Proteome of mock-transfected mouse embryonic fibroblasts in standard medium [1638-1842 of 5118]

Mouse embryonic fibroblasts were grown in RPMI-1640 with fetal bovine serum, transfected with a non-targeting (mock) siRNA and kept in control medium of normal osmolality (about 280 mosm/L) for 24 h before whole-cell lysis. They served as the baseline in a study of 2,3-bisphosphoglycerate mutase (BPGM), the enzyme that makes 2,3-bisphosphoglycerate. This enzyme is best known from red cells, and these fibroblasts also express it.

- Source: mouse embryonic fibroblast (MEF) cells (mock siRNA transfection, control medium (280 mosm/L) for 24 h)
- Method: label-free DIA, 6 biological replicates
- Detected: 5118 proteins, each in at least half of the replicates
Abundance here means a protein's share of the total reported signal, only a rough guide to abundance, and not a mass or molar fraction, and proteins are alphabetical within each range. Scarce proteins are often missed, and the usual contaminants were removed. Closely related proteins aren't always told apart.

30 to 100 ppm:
Multidrug resistance-associated protein 1 (Abcc1); 3-ketoacyl-CoA thiolase A, peroxisomal (Acaa1a); Golgi resident protein GCP60 (Acbd3); Long-chain-fatty-acid--CoA ligase 4 (Acsl4); Alpha-adducin (Add1); Mitochondrial inner membrane m-AAA protease component AFG3L1 (Afg3l1); Mitochondrial inner membrane m-AAA protease component AFG3L2 (Afg3l2); Alkyldihydroxyacetonephosphate synthase, peroxisomal (Agps); Annexin A7 (Anxa7); AP-1 complex subunit gamma-1 (Ap1g1); AP-1 complex subunit sigma-1A (Ap1s1); AP-3 complex subunit sigma-1 (Ap3s1); MICOS complex subunit Mic26 (Apoo); Rho guanine nucleotide exchange factor 2 (Arhgef2); Actin-related protein 2/3 complex subunit 5-like protein (Arpc5l); ATPase family AAA domain-containing protein 2 (Atad2); Endoplasmic reticulum transmembrane helix translocase (Atp13a1); ATP synthase F(0) complex subunit j, mitochondrial (Atp5mj); Ataxin-2 (Atxn2); BAR/IMD domain-containing adapter protein 2 (Baiap2); Pre-mRNA-splicing factor SPF27 (Bcas2); Protein bicaudal D homolog 2 (Bicd2); Myc box-dependent-interacting protein 1 (Bin1); UPF0696 protein C11orf68 homolog (Bles03).
3'(2'),5'-bisphosphate nucleotidase 1 (Bpnt1); Bromodomain-containing protein 4 (Brd4); Calmodulin-1 (Calm1/Calm2/Calm3); Cell cycle and apoptosis regulator protein 2 (Ccar2); CD63 antigen (Cd63); Cofilin-2 (Cfl2); Cingulin (Cgn); Chromatin assembly factor 1 subunit A (Chaf1a); Charged multivesicular body protein 1a (Chmp1a); Cysteine and histidine-rich domain-containing protein 1 (Chordc1); Protein CLEC16A (Clec16a); Clustered mitochondria protein homolog (Cluh); Protein canopy homolog 3 (Cnpy3); Collagen alpha-1(V) chain (Col5a1); Cleavage and polyadenylation specificity factor subunit 1 (Cpsf1); Cysteine-rich protein 1 (Crip1); Adapter molecule crk (Crk); Cystatin-B (Cstb); Catenin beta-1 (Ctnnb1); Dystroglycan 1 (Dag1); Lipoamide acyltransferase component of branched-chain alpha-keto acid dehydrogenase complex, mitochondrial (Dbt); m7GpppX diphosphatase (Dcps); N(G),N(G)-dimethylarginine dimethylaminohydrolase 1 (Ddah1); DDRGK domain-containing protein 1 (Ddrgk1).
DnaJ homolog subfamily B member 1 (Dnajb1); DnaJ homolog subfamily C member 10 (Dnajc10); DnaJ homolog subfamily C member 11 (Dnajc11); Dynamin-1 (Dnm1/Dnm2/Dnm3); Dynein light chain 2, cytoplasmic (Dynll2); Enoyl-CoA delta isomerase 2 (Eci2); Translation initiation factor eIF2B subunit alpha (Eif2b1); Ribosomal RNA small subunit methyltransferase NEP1 (Emg1); Endoplasmic reticulum aminopeptidase 1 (Erap1); Exosome complex component RRP45 (Exosc9); F-box only protein 6 (Fbxo6); NADPH:adrenodoxin oxidoreductase, mitochondrial (Fdxr); Ferrochelatase, mitochondrial (Fech); Fermitin family homolog 2 (Fermt2); Flotillin-2 (Flot2); Protein FRG1 (Frg1); Cyclin-G-associated kinase (Gak); Polypeptide N-acetylgalactosaminyltransferase 2 (Galnt2); Transcriptional repressor p66 alpha (Gatad2a); Glutamine amidotransferase-like class 1 domain-containing protein 3, mitochondrial (Gatd3); Lysosomal acid glucosylceramidase (Gba1); 2-amino-3-ketobutyrate coenzyme A ligase, mitochondrial (Gcat); ADP-ribosylation factor-binding protein GGA2 (Gga2); Neuronal membrane glycoprotein M6-a (Gpm6a).
Glycogen synthase kinase-3 beta (Gsk3b); Holocytochrome c-type synthase (Hccs); Hepatoma-derived growth factor-related protein 3 (Hdgfl3); Hexokinase-2 (Hk2); Hypoxanthine-guanine phosphoribosyltransferase (Hprt1); Interferon-activable protein 204 (Ifi204); Cation-independent mannose-6-phosphate receptor (Igf2r); Integrin-linked kinase-associated serine/threonine phosphatase 2C (Ilkap); 2-hydroxyacyl-CoA lyase 2 (Ilvbl); Pre-mRNA-splicing factor ISY1 homolog (Isy1); Integrin alpha-V (Itgav); Kinesin-like protein KIF11 (Kif11); Kinesin-like protein KIFC1 (Kifc1); KRR1 small subunit processome component homolog (Krr1); La-related protein 7 (Larp7); Plastin-2 (Lcp1/Pls3); Leukotriene A-4 hydrolase (Lta4h); Cation-dependent mannose-6-phosphate receptor (M6pr); Mesencephalic astrocyte-derived neurotrophic factor (Manf); NADP-dependent malic enzyme (Me1); Microfibrillar-associated protein 1A (Mfap1a/Mfap1b); [F-actin]-monooxygenase MICAL2 (Mical2); Putative helicase MOV-10 (Mov10); Large ribosomal subunit protein mL40 (Mrpl40).
Small ribosomal subunit protein bS16m (Mrps16); Small ribosomal subunit protein mS23 (Mrps23); Matrix remodeling-associated protein 8 (Mxra8); Myeloid-associated differentiation marker (Myadm); Nucleosome assembly protein 1-like 4 (Nap1l4); Neural cell adhesion molecule 1 (Ncam1); Nuclear cap-binding protein subunit 1 (Ncbp1); SH2/SH3 adapter protein Nck1 (Nck1); NADH dehydrogenase [ubiquinone] 1 alpha subcomplex subunit 10, mitochondrial (Ndufa10); NADH dehydrogenase [ubiquinone] 1 alpha subcomplex subunit 2 (Ndufa2); NADH dehydrogenase [ubiquinone] 1 alpha subcomplex subunit 7 (Ndufa7); NADH dehydrogenase [ubiquinone] 1 subunit C2 (Ndufc2); Nucleolar complex protein 2 homolog (Noc2l); Death domain-containing membrane protein NRADD (Nradd); Sterol-4-alpha-carboxylate 3-dehydrogenase, decarboxylating (Nsdhl); FMR1-interacting protein NUFIP2 (Nufip2); Nuclear pore complex protein Nup214 (Nup214); Nuclear pore complex protein Nup88 (Nup88); Nuclear valosin-containing protein-like (Nvl); Dynamin-like GTPase OPA1, mitochondrial (Opa1); Partitioning defective 6 homolog beta (Pard6b); Protein polybromo-1 (Pbrm1); Pyruvate carboxylase, mitochondrial (Pc); PCNA-associated factor (Pclaf).
Pyruvate dehydrogenase protein X component, mitochondrial (Pdhx); [Pyruvate dehydrogenase (acetyl-transferring)] kinase isozyme 3, mitochondrial (Pdk3); Proline-, glutamic acid- and leucine-rich protein 1 (Pelp1); ATP-dependent 6-phosphofructokinase, muscle type (Pfkm); 6-phosphogluconolactonase (Pgls); Membrane-associated progesterone receptor component 2 (Pgrmc2); Peptidyl-prolyl cis-trans isomerase NIMA-interacting 1 (Pin1); Procollagen-lysine,2-oxoglutarate 5-dioxygenase 1 (Plod1); DNA polymerase alpha subunit B (Pola2); DNA-directed RNA polymerases I and III subunit RPAC1 (Polr1c); DNA-directed RNA polymerase II subunit RPB1 (Polr2a); Peptidyl-prolyl cis-trans isomerase C (Ppic); Serine/threonine-protein phosphatase 2B catalytic subunit beta isoform (Ppp3cb/Ppp3ca); 5'-AMP-activated protein kinase subunit gamma-1 (Prkag1); Phosphoribosyl pyrophosphate synthase-associated protein 2 (Prpsap2); Presenilin-1 (Psen1); Serine/threonine-protein phosphatase 2A activator (Ptpa); Pseudouridylate synthase 1 homolog (Pus1); Pseudouridylate synthase 7 homolog (Pus7); Rac GTPase-activating protein 1 (Racgap1); Ribonucleoprotein PTB-binding 1 (Raver1); RNA-binding protein 15 (Rbm15); RNA exonuclease 4 (Rexo4); GTP-binding protein Rheb (Rheb).
Aminopeptidase B (Rnpep); Active regulator of SIRT1 (Rps19bp1); Ribonucleoside-diphosphate reductase subunit M2 (Rrm2); Myotubularin-related protein 5 (Sbf1); Stromal cell-derived factor 2 (Sdf2); Small glutamine-rich tetratricopeptide repeat-containing protein alpha (Sgta); Adapter Sh3bgrl (Sh3bgrl); Mitochondrial carnitine/acylcarnitine carrier protein (Slc25a20); SRA stem-loop-interacting RNA-binding protein, mitochondrial (Slirp); Sorting nexin-17 (Snx17); Sorting nexin-18 (Snx18); Sorting nexin-27 (Snx27); Sorting nexin-6 (Snx6); Sorting nexin-9 (Snx9); Signal peptidase complex subunit 1 (Spcs1); Cytospin-B (Specc1); Sepiapterin reductase (Spr); Sequestosome-1 (Sqstm1); Proto-oncogene tyrosine-protein kinase Src (Src/Yes1); Signal recognition particle 9 kDa protein (Srp9); Signal recognition particle receptor subunit alpha (Srpra); Serine/arginine-rich splicing factor 4 (Srsf4); Double-stranded RNA-binding protein Staufen homolog 1 (Stau1); Starch-binding domain-containing protein 1 (Stbd1).
E3 ubiquitin-protein ligase CHIP (Stub1); Nesprin-2 (Syne2); TAF6-like RNA polymerase II p300/CBP-associated factor-associated factor 65 kDa subunit 6L (Taf6l); Transducin beta-like protein 3 (Tbl3); Transcription factor A, mitochondrial (Tfam); Protein-glutamine gamma-glutamyltransferase 2 (Tgm2); Thrombospondin-1 (Thbs1); TIP41-like protein (Tiprl); Transmembrane protein 160 (Tmem160); Thioredoxin-related transmembrane protein 1 (Tmx1); Transportin-3 (Tnpo3); Mitochondrial import receptor subunit TOM40 homolog (Tomm40); Torsin-1A-interacting protein 1 (Tor1aip1); Torsin-1A-interacting protein 2 (Tor1aip2); TP53-binding protein 1 (Tp53bp1); Transformer-2 protein homolog alpha (Tra2a); Trafficking protein particle complex subunit 3 (Trappc3); E3 ubiquitin-protein ligase TRIP12 (Trip12); Pachytene checkpoint protein 2 homolog (Trip13); Transformation/transcription domain-associated protein (Trrap); Pre-rRNA-processing protein TSR1 homolog (Tsr1); E3 ubiquitin-protein ligase UBR4 (Ubr4); Regulator of nonsense transcripts 2 (Upf2); Ubiquinol-cytochrome c reductase complex assembly factor 2 (Uqcc2).
Cytochrome b-c1 complex subunit 7 (Uqcrb); Ubiquitin carboxyl-terminal hydrolase 24 (Usp24); Prefoldin subunit 3 (Vbp1); WW domain-binding protein 2 (Wbp2); WD repeat-containing protein 5 (Wdr5); Exportin-5 (Xpo5); X-ray repair cross-complementing protein 5 (Xrcc5); Tyrosine-protein kinase Yes (Yes1); Synaptobrevin homolog YKT6 (Ykt6); Zinc finger CCCH domain-containing protein 14 (Zc3h14); Zinc finger CCCH domain-containing protein 15 (Zc3h15); Zinc finger CCCH domain-containing protein 18 (Zc3h18); Zinc finger CCCH-type antiviral protein 1 (Zc3hav1).